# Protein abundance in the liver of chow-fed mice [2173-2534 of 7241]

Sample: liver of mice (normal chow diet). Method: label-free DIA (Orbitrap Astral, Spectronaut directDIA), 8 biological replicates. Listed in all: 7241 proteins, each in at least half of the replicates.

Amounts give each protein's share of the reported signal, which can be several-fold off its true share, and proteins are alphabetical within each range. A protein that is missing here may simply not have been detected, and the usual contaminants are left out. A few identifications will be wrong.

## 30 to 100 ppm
Gene name	Accession	Description
Abca8b	Q8K440	ABC-type organic anion transporter ABCA8B
Abcb4	P21440	Phosphatidylcholine translocator ABCB4
Abcd1	P48410	ATP-binding cassette sub-family D member 1
Abcg8	Q9DBM0	ATP-binding cassette sub-family G member 8
Abhd16a	Q9Z1Q2	Phosphatidylserine lipase ABHD16A
Abhd5	Q9DBL9	1-acylglycerol-3-phosphate O-acyltransferase ABHD5
Acnat2	Q8BGG9	Acyl-coenzyme A amino acid N-acyltransferase 2
Acot2	Q9QYR9	Acyl-coenzyme A thioesterase 2, mitochondrial
Acot3	Q9QYR7	Acyl-coenzyme A thioesterase 3
Acox3	Q9EPL9	Peroxisomal acyl-coenzyme A oxidase 3
Acsl4	Q9QUJ7	Long-chain-fatty-acid--CoA ligase 4
Actl6a	Q9Z2N8	Actin-like protein 6A
Ada	P03958	Adenosine deaminase
Adprs	Q8CG72	ADP-ribosylhydrolase ARH3
Afdn	Q9QZQ1	Afadin
Afg3l1	Q920A7	Mitochondrial inner membrane m-AAA protease component AFG3L1
Aga	Q64191	N(4)-(beta-N-acetylglucosaminyl)-L-asparaginase
Aldoc	P05063	Fructose-bisphosphate aldolase C
Alg2	Q9DBE8	Alpha-1,3/1,6-mannosyltransferase ALG2
Amfr	Q9R049	E3 ubiquitin-protein ligase AMFR
Amy1	P00687	Alpha-amylase 1
Amy2a5	P00688	Pancreatic alpha-amylase 2a5
Ank1	Q02357	Ankyrin-1
Ank3	G5E8K5	Ankyrin-3
Araf	P04627	Serine/threonine-protein kinase A-Raf
Arhgap1	Q5FWK3	Rho GTPase-activating protein 1
Arhgef7	Q9ES28	Rho guanine nucleotide exchange factor 7
Arl8a	Q8VEH3	ADP-ribosylation factor-like protein 8A
Ascc2	Q91WR3	Activating signal cointegrator 1 complex subunit 2
Asgr2	P24721	Asialoglycoprotein receptor 2
Aspscr1	Q8VBT9	Tether containing UBX domain for GLUT4
Atg4b	Q8BGE6	Cysteine protease ATG4B
Atl1	Q8BH66	Atlastin-1
Atp2b1	G5E829	Plasma membrane calcium-transporting ATPase 1
Atp6v0a1	Q9Z1G4	V-type proton ATPase 116 kDa subunit a 1
Atp6v1c2	Q99L60	V-type proton ATPase subunit C 2
Aup1	P70295	Lipid droplet-regulating VLDL assembly factor AUP1
Bag5	Q8CI32	BAG family molecular chaperone regulator 5
Bccip	Q9CWI3	BRCA2 and CDKN1A-interacting protein
Bcs1l	Q9CZP5	Mitochondrial chaperone BCS1
Bid	P70444	BH3-interacting domain death agonist
Bub3	Q9WVA3	Mitotic checkpoint protein BUB3
C2cd2l	Q80X80	Phospholipid transfer protein C2CD2L
C7	D3YXF5	Complement component C7
Cask	O70589	Peripheral plasma membrane protein CASK
Cbx3	P23198	Chromobox protein homolog 3
Ccar2	Q8VDP4	Cell cycle and apoptosis regulator protein 2
Ccdc25	Q78PG9	Coiled-coil domain-containing protein 25
Ccdc51	Q3URS9	Mitochondrial potassium channel
Ccs	Q9WU84	Copper chaperone for superoxide dismutase
Cd1d1	P11609	Antigen-presenting glycoprotein CD1d1
Cep170b	Q80U49	Centrosomal protein of 170 kDa protein B
Cgnl1	Q6AW69	Cingulin-like protein 1
Chkb	O55229	Choline/ethanolamine kinase
Chmp3	Q9CQ10	Charged multivesicular body protein 3
Chordc1	Q9D1P4	Cysteine and histidine-rich domain-containing protein 1
Chuk	Q60680	Inhibitor of nuclear factor kappa-B kinase subunit alpha
Ckap5	A2AGT5	Cytoskeleton-associated protein 5
Cldn3	Q9Z0G9	Claudin-3
Clec4f	P70194	C-type lectin domain family 4 member F
Clint1	Q99KN9	Clathrin interactor 1
Col14a1	Q80X19	Collagen alpha-1(XIV) chain
Commd5	Q8R395	COMM domain-containing protein 5
Copg2	Q9QXK3	Coatomer subunit gamma-2
Coq5	Q9CXI0	2-methoxy-6-polyprenyl-1,4-benzoquinol methylase, mitochondrial
Coq8b	Q566J8	Atypical kinase COQ8B, mitochondrial
Cpn1	Q9JJN5	Carboxypeptidase N catalytic chain
Cpsf1	Q9EPU4	Cleavage and polyadenylation specificity factor subunit 1
Cpsf3	Q9QXK7	Cleavage and polyadenylation specificity factor subunit 3
Cpsf6	Q6NVF9	Cleavage and polyadenylation specificity factor subunit 6
Creld1	Q91XD7	Protein disulfide isomerase Creld1
Cwf19l1	Q8CI33	CWF19-like protein 1
Cyp20a1	Q8BKE6	Cytochrome P450 20A1
Cyp7a1	Q64505	Cytochrome P450 7A1
Dcaf11	Q91VU6	DDB1- and CUL4-associated factor 11
Dctn1	O08788	Dynactin subunit 1
Deptor	Q570Y9	DEP domain-containing mTOR-interacting protein
Des	P31001	Desmin
Dhrs3	O88876	Short-chain dehydrogenase/reductase 3
Dkc1	Q9ESX5	H/ACA ribonucleoprotein complex subunit DKC1
Dmd	P11531	Dystrophin
Dnajc19	Q9CQV7	Mitochondrial import inner membrane translocase subunit TIM14
Dpep1	P31428	Dipeptidase 1
Dpp9	Q8BVG4	Dipeptidyl peptidase 9
Dpysl3	Q62188	Dihydropyrimidinase-related protein 3
Edf1	Q9JMG1	Endothelial differentiation-related factor 1
Eea1	Q8BL66	Early endosome antigen 1
Efhd2	Q9D8Y0	EF-hand domain-containing protein D2
Efl1	Q8C0D5	Elongation factor-like GTPase 1
Eif1ax	Q8BMJ3	Eukaryotic translation initiation factor 1A, X-chromosomal
Eif2b4	Q61749	Translation initiation factor eIF2B subunit delta
Eif2b5	Q8CHW4	Translation initiation factor eIF2B subunit epsilon
Eif4a3	Q91VC3	Eukaryotic initiation factor 4A-III
Elp1	Q7TT37	Elongator complex protein 1
Elp3	Q9CZX0	Elongator complex protein 3
Emc3	Q99KI3	ER membrane protein complex subunit 3
Emc6	Q9CQW0	ER membrane protein complex subunit 6
Emc8	O70378	ER membrane protein complex subunit 8
Eml2	Q7TNG5	Echinoderm microtubule-associated protein-like 2
Eng	Q63961	Endoglin
Eno2	P17183	Gamma-enolase
Enoph1	Q8BGB7	Enolase-phosphatase E1
Enpp3	Q6DYE8	Ectonucleotide pyrophosphatase/phosphodiesterase family member 3
Enpp4	Q8BTJ4	Bis(5'-adenosyl)-triphosphatase enpp4
Epb41l2	O70318	Band 4.1-like protein 2
Fam114a1	Q9D281	Protein Noxp20
Fam234a	Q8C0Z1	Protein FAM234A
Fam98a	Q3TJZ6	Protein FAM98A
Fam98b	Q80VD1	Protein FAM98B
Farp1	F8VPU2	FERM, ARHGEF and pleckstrin domain-containing protein 1
Farp2	Q91VS8	FERM, ARHGEF and pleckstrin domain-containing protein 2
Flot1	O08917	Flotillin-1
Flot2	Q60634	Flotillin-2
Fnta	Q61239	Protein farnesyltransferase/geranylgeranyltransferase type-1 subunit alpha
Fubp1	Q91WJ8	Far upstream element-binding protein 1
Gabarapl1	Q8R3R8	Gamma-aminobutyric acid receptor-associated protein-like 1
Gas2	P11862	Growth arrest-specific protein 2
Gfpt2	Q9Z2Z9	Glutamine--fructose-6-phosphate aminotransferase [isomerizing] 2
Ghitm	Q91VC9	Growth hormone-inducible transmembrane protein
Gigyf2	Q6Y7W8	GRB10-interacting GYF protein 2
Gys1	Q9Z1E4	Glycogen [starch] synthase, muscle
Habp2	Q8K0D2	Factor VII-activating protease
Hars2	Q99KK9	Histidine--tRNA ligase, mitochondrial
Hax1	O35387	HCLS1-associated protein X-1
Heatr3	Q8BQM4	HEAT repeat-containing protein 3
Hectd1	Q69ZR2	E3 ubiquitin-protein ligase HECTD1
Hectd3	Q3U487	E3 ubiquitin-protein ligase HECTD3
Hexa	P29416	Beta-hexosaminidase subunit alpha
Hexb	P20060	Beta-hexosaminidase subunit beta
Higd1a	Q9JLR9	HIG1 domain family member 1A, mitochondrial
Hs1bp3	Q3TC93	HCLS1-binding protein 3
Hypk	Q9CR41	Huntingtin-interacting protein K
Icam1	P13597	Intercellular adhesion molecule 1
Il1rap	Q61730	Interleukin-1 receptor accessory protein
Ilf3	Q9Z1X4	Interleukin enhancer-binding factor 3
Inpp5f	Q8CDA1	Phosphatidylinositide phosphatase SAC2
Kctd12	Q6WVG3	BTB/POZ domain-containing protein KCTD12
Kctd9	Q80UN1	BTB/POZ domain-containing protein KCTD9
Lamp1	P11438	Lysosome-associated membrane glycoprotein 1
Lamtor1	Q9CQ22	Ragulator complex protein LAMTOR1
Lamtor5	Q9D1L9	Ragulator complex protein LAMTOR5
Lbr	Q3U9G9	Delta(14)-sterol reductase LBR
Lgals3bp	Q07797	Galectin-3-binding protein
Lin7a	Q8JZS0	Protein lin-7 homolog A
Lman2l	P59481	VIP36-like protein
Lpgat1	Q91YX5	Acyl-CoA:lysophosphatidylglycerol acyltransferase 1
Lpp	Q8BFW7	Lipoma-preferred partner homolog
Lrrc40	Q9CRC8	Leucine-rich repeat-containing protein 40
Lsm8	Q6ZWM4	U6 snRNA-associated Sm-like protein LSm8
Lyn	P25911	Tyrosine-protein kinase Lyn
Lyrm4	Q8K215	LYR motif-containing protein 4
Macf1	Q9QXZ0	Microtubule-actin cross-linking factor 1, isoforms 1/2/3/4
Magt1	Q9CQY5	Dolichyl-diphosphooligosaccharide--protein glycosyltransferase subunit MAGT1
Man2b2	O54782	Epididymis-specific alpha-mannosidase
Map1lc3b	Q9CQV6	Microtubule-associated protein 1 light chain 3 beta
Map2k1	P31938	Dual specificity mitogen-activated protein kinase kinase 1
Map2k3	O09110	Dual specificity mitogen-activated protein kinase kinase 3
Mapk3	Q63844	Mitogen-activated protein kinase 3
Mcat	Q8R3F5	Malonyl-CoA-acyl carrier protein transacylase, mitochondrial
Mdp1	Q9D967	Magnesium-dependent phosphatase 1
Mfn1	Q811U4	Mitofusin-1
Mgat2	Q921V5	Alpha-1,6-mannosyl-glycoprotein 2-beta-N-acetylglucosaminyltransferase
Mgat3	Q10470	Beta-1,4-mannosyl-glycoprotein 4-beta-N-acetylglucosaminyltransferase
Mgst3	Q9CPU4	Glutathione S-transferase 3, mitochondrial
Mif4gd	Q3UBZ5	MIF4G domain-containing protein
Mipep	A6H611	Mitochondrial intermediate peptidase
Mon2	Q80TL7	Protein MON2 homolog
Mov10	P23249	Putative helicase MOV-10
Mrpl1	Q99N96	Large ribosomal subunit protein uL1m
Mrpl10	Q3TBW2	Large ribosomal subunit protein uL10m
Mrpl11	Q9CQF0	Large ribosomal subunit protein uL11m
Mrpl15	Q9CPR5	Large ribosomal subunit protein uL15m
Mrpl18	Q9CQL5	Large ribosomal subunit protein uL18m
Mrpl19	Q9D338	Large ribosomal subunit protein bL19m
Mrpl24	Q9CQ06	Large ribosomal subunit protein uL24m
Mrpl38	Q8K2M0	Large ribosomal subunit protein mL38
Mrpl44	Q9CY73	Large ribosomal subunit protein mL44
Mrpl45	Q9D0Q7	Large ribosomal subunit protein mL45
Mrps15	Q9DC71	Small ribosomal subunit protein uS15m
Mrps16	Q9CPX7	Small ribosomal subunit protein bS16m
Mrps17	Q9CQE3	Small ribosomal subunit protein uS17m
Mrps21	P58059	Small ribosomal subunit protein bS21m
Mrps24	Q9CQV5	Small ribosomal subunit protein uS3m
Mrps30	Q9D0G0	Large ribosomal subunit protein mL65
Mrps35	Q8BJZ4	Small ribosomal subunit protein mS35
Mrps6	P58064	Small ribosomal subunit protein bS6m
mt-Nd2	P03893	NADH-ubiquinone oxidoreductase chain 2
Mtap	Q9CQ65	S-methyl-5'-thioadenosine phosphorylase
Mtch1	Q791T5	Mitochondrial carrier homolog 1
Mtrex	Q9CZU3	Exosome RNA helicase MTR4
Myef2	Q8C854	Myelin expression factor 2
Myo1d	Q5SYD0	Unconventional myosin-Id
Myo1e	E9Q634	Unconventional myosin-Ie
Naa25	Q8BWZ3	N-alpha-acetyltransferase 25, NatB auxiliary subunit
Ncald	Q91X97	Neurocalcin-delta
Nceh1	Q8BLF1	Neutral cholesterol ester hydrolase 1
Nck1	Q99M51	SH2/SH3 adapter protein Nck1
Nckap1	P28660	Nck-associated protein 1
Nfic	P70255	Nuclear factor 1 C-type
Ngly1	Q9JI78	Peptide-N(4)-(N-acetyl-beta-glucosaminyl)asparagine amidase
Nhp2	Q9CRB2	H/ACA ribonucleoprotein complex subunit 2
Nol3	Q9D1X0	Nucleolar protein 3
Nop58	Q6DFW4	Nucleolar protein 58
Npc1	O35604	NPC intracellular cholesterol transporter 1
Npl	Q9DCJ9	N-acetylneuraminate lyase
Nsun2	Q1HFZ0	RNA cytosine C(5)-methyltransferase NSUN2
Nubpl	Q9CWD8	Iron-sulfur cluster transfer protein NUBPL
Nudt2	P56380	Bis(5'-nucleosyl)-tetraphosphatase [asymmetrical]
Nup155	Q99P88	Nuclear pore complex protein Nup155
Nup62	Q63850	Nuclear pore glycoprotein p62
Nup93	Q8BJ71	Nuclear pore complex protein Nup93
Ogt	Q8CGY8	UDP-N-acetylglucosamine--peptide N-acetylglucosaminyltransferase 110 kDa subunit
Orm1	Q60590	Alpha-1-acid glycoprotein 1
Osbpl9	A2A8Z1	Oxysterol-binding protein-related protein 9
P01654	P01654	Ig kappa chain V-III region PC 2880/PC 1229
Pafah1b3	Q61205	Platelet-activating factor acetylhydrolase IB subunit alpha1
Paqr9	Q6TCG2	Membrane progesterone receptor epsilon
Pdxdc1	Q99K01	Pyridoxal-dependent decarboxylase domain-containing protein 1
Pex6	Q99LC9	Peroxisomal ATPase PEX6
Pfkm	P47857	ATP-dependent 6-phosphofructokinase, muscle type
Pgm2	Q7TSV4	Phosphopentomutase
Phyhd1	Q9DB26	Phytanoyl-CoA dioxygenase domain-containing protein 1
Pik3c2a	Q61194	Phosphatidylinositol 4-phosphate 3-kinase C2 domain-containing subunit alpha
Pitpna	P53810	Phosphatidylinositol transfer protein alpha isoform
Pkp2	Q9CQ73	Plakophilin-2
Plaa	P27612	Phospholipase A-2-activating protein
Pld4	Q8BG07	5'-3' exonuclease PLD4
Pnkp	Q9JLV6	Bifunctional polynucleotide phosphatase/kinase
Pnpt1	Q8K1R3	Polyribonucleotide nucleotidyltransferase 1, mitochondrial
Ppp2r2a	Q6P1F6	Serine/threonine-protein phosphatase 2A 55 kDa regulatory subunit B alpha isoform
Ppp2r5c	Q60996	Serine/threonine-protein phosphatase 2A 56 kDa regulatory subunit gamma isoform
Ppp2r5e	Q61151	Serine/threonine-protein phosphatase 2A 56 kDa regulatory subunit epsilon isoform
Ppp5c	Q60676	Serine/threonine-protein phosphatase 5
Prkab1	Q9R078	5'-AMP-activated protein kinase subunit beta-1
Prmt5	Q8CIG8	Protein arginine N-methyltransferase 5
Prpf31	Q8CCF0	U4/U6 small nuclear ribonucleoprotein Prp31
Prph	P15331	Peripherin
Psmb10	O35955	Proteasome subunit beta type-10
Psmb9	O35522	Proteasome subunit beta type-9
Psmd14	O35593	26S proteasome non-ATPase regulatory subunit 14
Psph	Q99LS3	Phosphoserine phosphatase
Ptpmt1	Q66GT5	Phosphatidylglycerophosphatase and protein-tyrosine phosphatase 1
Puf60	Q3UEB3	Poly(U)-binding-splicing factor PUF60
Pygb	Q8CI94	Glycogen phosphorylase, brain form
Qki	Q9QYS9	KH domain-containing RNA-binding protein QKI
Rab21	P35282	Ras-related protein Rab-21
Rabif	Q91X96	Guanine nucleotide exchange factor MSS4
Rbm19	Q8R3C6	Probable RNA-binding protein 19
Rbm8a	Q9CWZ3	RNA-binding protein 8A
Rcc2	Q8BK67	Protein RCC2
Reep3	Q99KK1	Receptor expression-enhancing protein 3
Retreg3	Q9CQV4	Reticulophagy regulator 3
Rex1bd	Q9CYZ6	Required for excision 1-B domain-containing protein
Rfc2	Q9WUK4	Replication factor C subunit 2
Rhot2	Q8JZN7	Mitochondrial Rho GTPase 2
Rigi	Q6Q899	Antiviral innate immune response receptor RIG-I
Rnf123	Q5XPI3	E3 ubiquitin-protein ligase RNF123
Rnps1	Q99M28	RNA-binding protein with serine-rich domain 1
Rpl36a	P83882	Large ribosomal subunit protein eL42
Rps27	Q6ZWU9	Small ribosomal subunit protein eS27
Rps6	P62754	Small ribosomal subunit protein eS6
Rras	P10833	Ras-related protein R-Ras
Rtn4	Q99P72	Reticulon-4
Rufy3	Q9D394	Protein RUFY3
S100a10	P08207	Protein S100-A10
S100a9	P31725	Protein S100-A9
Sart3	Q9JLI8	Spliceosome associated factor 3, U4/U6 recycling protein
Sc5d	O88822	Lathosterol oxidase
Scrib	Q80U72	Protein scribble homolog
Sdc4	O35988	Syndecan-4
Sdf2l1	Q9ESP1	Stromal cell-derived factor 2-like protein 1
Sdr39u1	Q5M8N4	Epimerase family protein SDR39U1
Sf1	Q64213	Splicing factor 1
Sf3a1	Q8K4Z5	Splicing factor 3A subunit 1
Sf3b6	P59708	Splicing factor 3B subunit 6
Sgpl1	Q8R0X7	Sphingosine-1-phosphate lyase 1
Sgta	Q8BJU0	Small glutamine-rich tetratricopeptide repeat-containing protein alpha
Shoc2	O88520	Leucine-rich repeat protein SHOC-2
Sirt3	Q8R104	NAD-dependent protein deacetylase sirtuin-3
Slc25a17	O70579	Peroxisomal membrane protein PMP34
Slc27a4	Q91VE0	Long-chain fatty acid transport protein 4
Slc39a14	Q75N73	Metal cation symporter ZIP14
Slc3a2	P10852	Amino acid transporter heavy chain SLC3A2
Smc1a	Q9CU62	Structural maintenance of chromosomes protein 1A
Smpd2	O70572	Sphingomyelin phosphodiesterase 2
Smu1	Q3UKJ7	WD40 repeat-containing protein SMU1
Smyd5	Q3TYX3	Protein-lysine N-trimethyltransferase SMYD5
Snap23	O09044	Synaptosomal-associated protein 23
Snap47	Q8R570	Synaptosomal-associated protein 47
Snrnp40	Q6PE01	U5 small nuclear ribonucleoprotein 40 kDa protein
Snrpd1	P62315	Small nuclear ribonucleoprotein Sm D1
Snrpd2	P62317	Small nuclear ribonucleoprotein Sm D2
Snx4	Q91YJ2	Sorting nexin-4
Soat2	O88908	Sterol O-acyltransferase 2
Spag9	Q58A65	C-Jun-amino-terminal kinase-interacting protein 4
Spryd4	Q91WK1	SPRY domain-containing protein 4
Srp9	P49962	Signal recognition particle 9 kDa protein
Srrm1	Q52KI8	Serine/arginine repetitive matrix protein 1
Srsf4	Q8VE97	Serine/arginine-rich splicing factor 4
Stam	P70297	Signal transducing adapter molecule 1
Stat5b	P42232	Signal transducer and activator of transcription 5B
Stbd1	Q8C7E7	Starch-binding domain-containing protein 1
Steap3	Q8CI59	Metalloreductase STEAP3
Stk24	Q99KH8	Serine/threonine-protein kinase 24
Stub1	Q9WUD1	E3 ubiquitin-protein ligase CHIP
Stx12	Q9ER00	Syntaxin-12
Stx18	Q8VDS8	Syntaxin-18
Stx4	P70452	Syntaxin-4
Stx5	Q8K1E0	Syntaxin-5
Stx6	Q9JKK1	Syntaxin-6
Sub1	P11031	Activated RNA polymerase II transcriptional coactivator p15
Sumo3	Q9Z172	Small ubiquitin-related modifier 3
Supv3l1	Q80YD1	ATP-dependent RNA helicase SUPV3L1, mitochondrial
Syvn1	Q9DBY1	E3 ubiquitin-protein ligase synoviolin
Tbl2	Q9R099	Transducin beta-like protein 2
Tbrg4	Q91YM4	FAST kinase domain-containing protein 4
Tcea1	P10711	Transcription elongation factor A protein 1
Tcerg1	Q8CGF7	Transcription elongation regulator 1
Tcp11l2	Q8K1H7	T-complex protein 11-like protein 2
Them4	Q3UUI3	Acyl-coenzyme A thioesterase THEM4
Thoc2	B1AZI6	THO complex subunit 2
Thop1	Q8C1A5	Thimet oligopeptidase
Tia1	P52912	Cytotoxic granule associated RNA binding protein TIA1
Timm21	Q8CCM6	Mitochondrial import inner membrane translocase subunit Tim21
Timm29	Q8BGX2	Mitochondrial import inner membrane translocase subunit Tim29
Timmdc1	Q8BUY5	Complex I assembly factor TIMMDC1, mitochondrial
Tinagl1	Q99JR5	Tubulointerstitial nephritis antigen-like
Tm9sf1	Q9DBU0	Transmembrane 9 superfamily member 1
Tmed1	Q3V009	Transmembrane emp24 domain-containing protein 1
Tmed2	Q9R0Q3	Transmembrane emp24 domain-containing protein 2
Tmem11	Q8BK08	Transmembrane protein 11, mitochondrial
Tmem120a	Q8C1E7	Transmembrane protein 120A
Tmf1	B9EKI3	TATA element modulatory factor
Tns1	E9Q0S6	Tensin-1
Tor1a	Q9ER39	Torsin-1A
Tpd52	Q62393	Tumor protein D52
Trabd	Q99JY4	TraB domain-containing protein
Trim14	Q8BVW3	Tripartite motif-containing protein 14
Trip12	G5E870	E3 ubiquitin-protein ligase TRIP12
Tsfm	Q9CZR8	Elongation factor Ts, mitochondrial
Ttc39b	Q8BYY4	Tetratricopeptide repeat protein 39B
Ttll12	Q3UDE2	Tubulin--tyrosine ligase-like protein 12
Txndc15	Q6P6J9	Thioredoxin domain-containing protein 15
Txndc9	Q9CQ79	Thioredoxin domain-containing protein 9
Uap1	Q91YN5	UDP-N-acetylhexosamine pyrophosphorylase
Ube2h	P62257	Ubiquitin-conjugating enzyme E2 H
Ube2m	P61082	NEDD8-conjugating enzyme Ubc12
Ube3a	O08759	Ubiquitin-protein ligase E3A
Ubqln4	Q99NB8	Ubiquilin-4
Usp15	Q8R5H1	Ubiquitin carboxyl-terminal hydrolase 15
Usp24	B1AY13	Ubiquitin carboxyl-terminal hydrolase 24
Usp4	P35123	Ubiquitin carboxyl-terminal hydrolase 4
Usp7	Q6A4J8	Ubiquitin carboxyl-terminal hydrolase 7
Vcpip1	Q8CDG3	Deubiquitinating protein VCPIP1
Vps16	Q920Q4	Vacuolar protein sorting-associated protein 16 homolog
Vps26c	O35075	Vacuolar protein sorting-associated protein 26C
Vps35l	Q8BWQ6	VPS35 endosomal protein-sorting factor-like
Vta1	Q9CR26	Vacuolar protein sorting-associated protein VTA1 homolog
Wfs1	P56695	Wolframin
Xpnpep3	B7ZMP1	Xaa-Pro aminopeptidase 3
Xrn2	Q9DBR1	5'-3' exoribonuclease 2
Yme1l1	O88967	ATP-dependent zinc metalloprotease YME1L1